**tRNA wybutosine-synthesizing protein 2 homolog (Trmt12), Mus musculus**

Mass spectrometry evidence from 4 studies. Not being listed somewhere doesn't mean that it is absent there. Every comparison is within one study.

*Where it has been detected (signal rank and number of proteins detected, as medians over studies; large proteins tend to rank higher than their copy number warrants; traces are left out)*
- gonadal white adipocytes [#2000 of 7600 (1 study)]
- anterior presomitic mesoderm [#4700 of 7500 (1 study)]
- somites [#4800 of 7500 (1 study)]

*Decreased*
- splenic follicular B cells from mice, sorted and activated in culture with anti-IgM and IL-4 for 24 h | Myc knockout vs control | quantified only in Control (n=3)
- allograft tumors of mouse melanoma cells grown in C57BL/6 mice | Ndufs4 knockout vs non-targeting control | 1.7× (n=4)